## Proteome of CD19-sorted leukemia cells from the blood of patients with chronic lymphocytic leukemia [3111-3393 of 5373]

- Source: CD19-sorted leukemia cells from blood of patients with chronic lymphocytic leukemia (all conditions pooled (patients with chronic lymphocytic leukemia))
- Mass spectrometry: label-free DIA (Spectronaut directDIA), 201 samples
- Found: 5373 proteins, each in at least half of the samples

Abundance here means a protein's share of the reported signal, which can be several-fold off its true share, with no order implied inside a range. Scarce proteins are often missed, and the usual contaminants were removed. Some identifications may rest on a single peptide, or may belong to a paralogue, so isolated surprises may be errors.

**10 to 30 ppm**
Symbol	Protein name
AAAS	Aladin
ABCF2	ATP-binding cassette sub-family F member 2
ABHD16A	Phosphatidylserine lipase ABHD16A
ACSL4	Long-chain-fatty-acid--CoA ligase 4
ACSL5	Long-chain-fatty-acid--CoA ligase 5
ADAM10	Disintegrin and metalloproteinase domain-containing protein 10
AGPAT3	1-acyl-sn-glycerol-3-phosphate acyltransferase gamma
AIM2	Interferon-inducible protein AIM2
AMPD2	AMP deaminase 2
ARMC8	Armadillo repeat-containing protein 8
ASF1A	Histone chaperone ASF1A
ASMTL	Probable bifunctional dTTP/UTP pyrophosphatase/methyltransferase protein
ATE1	Arginyl-tRNA--protein transferase 1
ATP6V0A1	V-type proton ATPase 116 kDa subunit a 1
AUH	Methylglutaconyl-CoA hydratase, mitochondrial
B2M	Beta-2-microglobulin
B3GAT3	Galactosylgalactosylxylosylprotein 3-beta-glucuronosyltransferase 3
BCKDK	Branched-chain alpha-ketoacid dehydrogenase kinase
BCS1L	Mitochondrial chaperone BCS1
BPI	Bactericidal permeability-increasing protein
BRD3	Bromodomain-containing protein 3
BUD23	18S rRNA (guanine-N(7))-methyltransferase
C12orf43	chromosome 12 open reading frame 43
C9orf78	Splicing factor C9orf78
CASK	Peripheral plasma membrane protein CASK
CASP1	Caspase-1
CCDC88A	Girdin
CD9	CD9 antigen
CDK7	Cyclin-dependent kinase 7
CEBPZ	CCAAT/enhancer-binding protein zeta
CHD2	Chromodomain-helicase-DNA-binding protein 2
CHRAC1	Chromatin accessibility complex protein 1
CHURC1	Protein Churchill
CLC	Galectin-10
CLPTM1	Putative lipid scramblase CLPTM1
COIL	Coilin
COL1A2	Collagen alpha-2(I) chain
COMMD10	COMM domain-containing protein 10
COQ5	2-methoxy-6-polyprenyl-1,4-benzoquinol methylase, mitochondrial
COQ7	NADPH-dependent 3-demethoxyubiquinone 3-hydroxylase, mitochondrial
COQ9	Ubiquinone biosynthesis protein COQ9, mitochondrial
CRAT	Carnitine O-acetyltransferase
CRTC2	CREB-regulated transcription coactivator 2
CRYBG1	Beta/gamma crystallin domain-containing protein 1
CTSB	Cathepsin B
CUL4A	Cullin-4A
CWC27	Spliceosome-associated protein CWC27 homolog
DAPP1	Dual adapter for phosphotyrosine and 3-phosphotyrosine and 3-phosphoinositide
DCAF7	DDB1- and CUL4-associated factor 7
DDX54	ATP-dependent RNA helicase DDX54
DENND2D	DENN domain-containing protein 2D
DHX38	Pre-mRNA-splicing factor ATP-dependent RNA helicase PRP16
DIP2B	Disco-interacting protein 2 homolog B
DMAC1	Distal membrane-arm assembly complex protein 1
DNAJC17	DnaJ homolog subfamily C member 17
DNMBP	Dynamin-binding protein
DNTTIP2	Deoxynucleotidyltransferase terminal-interacting protein 2
DOK1	Docking protein 1
DRG2	Developmentally-regulated GTP-binding protein 2
DTX3L	E3 ubiquitin-protein ligase DTX3L
EIF2B3	Translation initiation factor eIF2B subunit gamma
EIF2B4	Translation initiation factor eIF2B subunit delta
ELAC2	Zinc phosphodiesterase ELAC protein 2
EPN1	Epsin-1
ERAP2	Endoplasmic reticulum aminopeptidase 2
ETFDH	Electron transfer flavoprotein-ubiquinone oxidoreductase, mitochondrial
ETV6	Transcription factor ETV6
F8A1	40-kDa huntingtin-associated protein
FAM114A2	Protein FAM114A2
FAM50B	Protein FAM50B
FBLN1	Fibulin-1
FBP1	Fructose-1,6-bisphosphatase 1
FBXO38	F-box only protein 38
FCGRT	IgG receptor FcRn large subunit p51
FECH	Ferrochelatase, mitochondrial
FKBP15	FK506-binding protein 15
FMR1	Fragile X messenger ribonucleoprotein 1
FNDC3A	Fibronectin type-III domain-containing protein 3A
FNTA	Protein farnesyltransferase/geranylgeranyltransferase type-1 subunit alpha
FUNDC1	FUN14 domain-containing protein 1
FXR1	RNA-binding protein FXR1
GATC	Glutamyl-tRNA(Gln) amidotransferase subunit C, mitochondrial
GBF1	Golgi-specific brefeldin A-resistance guanine nucleotide exchange factor 1
GEMIN5	Gem-associated protein 5
GIT1	ARF GTPase-activating protein GIT1
GLE1	mRNA export factor GLE1
GLG1	Golgi apparatus protein 1
GNL3	Guanine nucleotide-binding protein-like 3
GOLGA3	Golgin subfamily A member 3
GPALPP1	GPALPP motifs-containing protein 1
GPKOW	G-patch domain and KOW motifs-containing protein
GSTT1	Glutathione S-transferase theta-1
GTF3C2	General transcription factor 3C polypeptide 2
GTF3C3	General transcription factor 3C polypeptide 3
GTF3C5	General transcription factor 3C polypeptide 5
GUK1	Guanylate kinase
GZMH	Granzyme H
H6PD	GDH/6PGL endoplasmic bifunctional protein
HAT1	Histone acetyltransferase type B catalytic subunit
HBS1L	HBS1-like protein
HIRIP3	HIRA-interacting protein 3
HIST1H2AB	histone cluster 1 H2A family member b
IDE	Insulin-degrading enzyme
IGF2R	Cation-independent mannose-6-phosphate receptor
IGHV6-1	Immunoglobulin heavy variable 6-1
ILVBL	2-hydroxyacyl-CoA lyase 2
INPP5B	Type II inositol 1,4,5-trisphosphate 5-phosphatase
INTS10	Integrator complex subunit 10
INTS3	Integrator complex subunit 3
INTS8	Integrator complex subunit 8
IRF2BP1	Interferon regulatory factor 2-binding protein 1
ISCU	Iron-sulfur cluster assembly enzyme ISCU
JAK1	Tyrosine-protein kinase JAK1
KDM5A	Lysine-specific demethylase 5A
KRI1	Protein KRI1 homolog
L2HGDH	L-2-hydroxyglutarate dehydrogenase, mitochondrial
LCLAT1	Lysocardiolipin acyltransferase 1
LETMD1	LETM1 domain-containing protein 1
LRRFIP2	Leucine-rich repeat flightless-interacting protein 2
LSM1	U6 snRNA-associated Sm-like protein LSm1
MAGED2	Melanoma-associated antigen D2
MAP2K6	Dual specificity mitogen-activated protein kinase kinase 6
MAP3K5	Mitogen-activated protein kinase kinase kinase 5
MAPKAPK2	MAP kinase-activated protein kinase 2
MAPRE2	Microtubule-associated protein RP/EB family member 2
MBD3	Methyl-CpG-binding domain protein 3
MCEMP1	Mast cell-expressed membrane protein 1
MED16	Mediator of RNA polymerase II transcription subunit 16
METTL1	tRNA (guanine-N(7)-)-methyltransferase
MIA3	Transport and Golgi organization protein 1 homolog
MIOS	GATOR2 complex protein MIOS
MMRN1	Multimerin-1
MPHOSPH10	U3 small nucleolar ribonucleoprotein protein MPP10
MRI1	Methylthioribose-1-phosphate isomerase
MRPL17	Large ribosomal subunit protein bL17m
MRPL18	Large ribosomal subunit protein uL18m
MRPS10	Small ribosomal subunit protein uS10m
MRPS15	Small ribosomal subunit protein uS15m
MRPS30	Large ribosomal subunit protein mL65
MRPS7	Small ribosomal subunit protein uS7m
MSRA	Mitochondrial peptide methionine sulfoxide reductase
MTMR14	Phosphatidylinositol-3,5-bisphosphate 3-phosphatase MTMR14
MTOR	Serine/threonine-protein kinase mTOR
MVD	Diphosphomevalonate decarboxylase
MX1	Interferon-induced GTP-binding protein Mx1
MYCBP2	E3 ubiquitin-protein ligase MYCBP2
MYD88	Myeloid differentiation primary response protein MyD88
MYEF2	Myelin expression factor 2
NAXD	ATP-dependent (S)-NAD(P)H-hydrate dehydratase
NDC1	Nucleoporin NDC1
NDRG3	Protein NDRG3
NFATC2IP	NFATC2-interacting protein
NIP7	60S ribosome subunit biogenesis protein NIP7 homolog
NIPBL	Nipped-B-like protein
NIPSNAP3B	Protein NipSnap homolog 3B
NOC4L	Nucleolar complex protein 4 homolog
NRBP1	Nuclear receptor-binding protein
NTIA01000060.1	
NUMB	Protein numb homolog
OARD1	ADP-ribose glycohydrolase OARD1
ORC5	Origin recognition complex subunit 5
OTULIN	Ubiquitin thioesterase otulin
OVCA2	Esterase OVCA2
OXR1	Oxidation resistance protein 1
PCCA	Propionyl-CoA carboxylase alpha chain, mitochondrial
PCYT2	Ethanolamine-phosphate cytidylyltransferase
PEX16	Peroxisomal membrane protein PEX16
PHLDB1	Pleckstrin homology-like domain family B member 1
PICALM	Phosphatidylinositol-binding clathrin assembly protein
PIGK	GPI-anchor transamidase
PIGS	GPI-anchor transamidase component PIGS
PIH1D1	PIH1 domain-containing protein 1
PM20D2	Xaa-Arg dipeptidase
PNISR	Arginine/serine-rich protein PNISR
POLB	DNA polymerase beta
POLG2	DNA polymerase subunit gamma-2
POLR2M	RNA polymerase II subunit M
PPID	Peptidyl-prolyl cis-trans isomerase D
PPM1F	Protein phosphatase 1F
PPP1R14B	Protein phosphatase 1 regulatory subunit 14B
PPP2R5A	Serine/threonine-protein phosphatase 2A 56 kDa regulatory subunit alpha isoform
PPTC7	Protein phosphatase PTC7 homolog
PRAG1	Inactive tyrosine-protein kinase PRAG1
PRKACA	cAMP-dependent protein kinase catalytic subunit alpha
PRKD2	Serine/threonine-protein kinase D2
PRUNE1	Exopolyphosphatase PRUNE1
PTGR2	Prostaglandin reductase 2
PUM1	Pumilio homolog 1
PUM3	Pumilio homolog 3
PWP2	Periodic tryptophan protein 2 homolog
PYCR2	Pyrroline-5-carboxylate reductase 2
PYCR3	Pyrroline-5-carboxylate reductase 3
RAB33B	Ras-related protein Rab-33B
RAB35	Ras-related protein Rab-35
RABGAP1	Rab GTPase-activating protein 1
RABGAP1L	RAB GTPase activating protein 1 like
RALBP1	RalA-binding protein 1
RBBP6	E3 ubiquitin-protein ligase RBBP6
RBM15B	Putative RNA-binding protein 15B
RBM34	RNA-binding protein 34
RBPJ	Recombining binding protein suppressor of hairless
RCC1L	RCC1-like G exchanging factor-like protein
RCL1	RNA 3'-terminal phosphate cyclase-like protein
RFT1	Man(5)GlcNAc(2)-PP-dolichol translocation protein RFT1
RGS14	Regulator of G-protein signaling 14
RING1	E3 ubiquitin-protein ligase RING1
RNGTT	mRNA-capping enzyme
RPP30	Ribonuclease P protein subunit p30
RPUSD2	Pseudouridylate synthase RPUSD2
RRP7A	Ribosomal RNA-processing protein 7 homolog A
RRP8	Ribosomal RNA-processing protein 8
RSBN1	Lysine-specific demethylase 9
RSBN1L	Lysine-specific demethylase RSBN1L
RUNX3	Runt-related transcription factor 3
SCAF8	SR-related and CTD-associated factor 8
SEC24A	Protein transport protein Sec24A
SEL1L	Protein sel-1 homolog 1
SERPINA1	Alpha-1-antitrypsin
SETX	Probable helicase senataxin
SFXN2	Sideroflexin-2
SHFL	Shiftless antiviral inhibitor of ribosomal frameshifting protein
SHPK	Sedoheptulokinase
SLC66A3	Solute carrier family 66 member 3
SMPD4	Sphingomyelin phosphodiesterase 4
SNAP29	Synaptosomal-associated protein 29
SNF8	Vacuolar-sorting protein SNF8
SNIP1	Smad nuclear-interacting protein 1
SNX27	Sorting nexin-27
SNX8	Sorting nexin-8
SP3	Transcription factor Sp3
SQSTM1	Sequestosome-1
SRPK2	SRSF protein kinase 2
ST14	Suppressor of tumorigenicity 14 protein
ST6GAL1	Beta-galactoside alpha-2,6-sialyltransferase 1
STRN4	Striatin-4
STUB1	E3 ubiquitin-protein ligase CHIP
STX8	Syntaxin-8
SYAP1	Synapse-associated protein 1
SYF2	Pre-mRNA-splicing factor SYF2
TASOR	Protein TASOR
TATDN1	Deoxyribonuclease TATDN1
TCF7	Transcription factor 7
TFRC	Transferrin receptor protein 1
THEMIS2	Protein THEMIS2
TIMM17B	Mitochondrial import inner membrane translocase subunit Tim17-B
TMBIM6	Bax inhibitor 1
TMEM165	Putative divalent cation/proton antiporter TMEM165
TMEM214	Transmembrane protein 214
TMEM245	Transmembrane protein 245
TMEM70	Transmembrane protein 70, mitochondrial
TNPO3	Transportin-3
TOE1	Target of EGR1 protein 1
TPK1	Thiamine pyrophosphokinase 1
TRAPPC2/TRAPPC2B	Trafficking protein particle complex subunit 2
TRAPPC9	Trafficking protein particle complex subunit 9
TRIM33	E3 ubiquitin-protein ligase TRIM33
TRIM65	E3 ubiquitin-protein ligase TRIM65
TSNAX	Translin-associated protein X
TST	Thiosulfate sulfurtransferase
TUBGCP2	Gamma-tubulin complex component 2
TWF1	Twinfilin-1
UBE2G1	Ubiquitin-conjugating enzyme E2 G1
UBE2J1	Ubiquitin-conjugating enzyme E2 J1
UBFD1	Ubiquitin domain-containing protein UBFD1
UBL4A	Ubiquitin-like protein 4A
UBR7	Putative E3 ubiquitin-protein ligase UBR7
UIMC1	BRCA1-A complex subunit RAP80
UNC93B1	Protein unc-93 homolog B1
UPF2	Regulator of nonsense transcripts 2
URB2	Unhealthy ribosome biogenesis protein 2 homolog
USP4	Ubiquitin carboxyl-terminal hydrolase 4
USP48	Ubiquitin carboxyl-terminal hydrolase 48
UXT	Protein UXT
VPS28	Vacuolar protein sorting-associated protein 28 homolog
WDR46	WD repeat-containing protein 46
WNK1	Serine/threonine-protein kinase WNK1
YEATS4	YEATS domain-containing protein 4
ZCCHC10	Zinc finger CCHC domain-containing protein 10
ZCRB1	Zinc finger CCHC-type and RNA-binding motif-containing protein 1
ZMYND8	MYND-type zinc finger-containing chromatin reader ZMYND8
ZNF143	Zinc finger protein 143
ZNF592	Zinc finger protein 592
ZNRD2	Protein ZNRD2